## A0A286ZYQ7 (Ig-like domain-containing protein), Sus scrofa

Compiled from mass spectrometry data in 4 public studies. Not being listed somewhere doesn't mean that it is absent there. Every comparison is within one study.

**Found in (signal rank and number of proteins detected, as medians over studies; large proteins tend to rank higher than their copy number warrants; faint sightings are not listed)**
* stomach pylorus | no. 150 of 3000 (1 study)
* ileum | no. 190 of 3300 (1 study)
* duodenum | no. 220 of 3500 (1 study)
* cecum | no. 280 of 3500 (1 study)
* breast | no. 270 of 2200 (1 study)
* ileal contents | no. 120 of 270 (1 study)
* proximal colon | no. 460 of 3500 (1 study)
* jejunum | no. 490 of 3500 (1 study)
* stomach fundus | no. 930 of 2400 (1 study)

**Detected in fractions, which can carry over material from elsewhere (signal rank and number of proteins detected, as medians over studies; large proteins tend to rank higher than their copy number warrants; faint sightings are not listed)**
* breast, decellularized extracellular matrix | no. 200 of 1300 (1 study)

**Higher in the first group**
* backfat of Ningxiang barrow pigs; 360 days vs 60 days of age: 1.9x (n=3)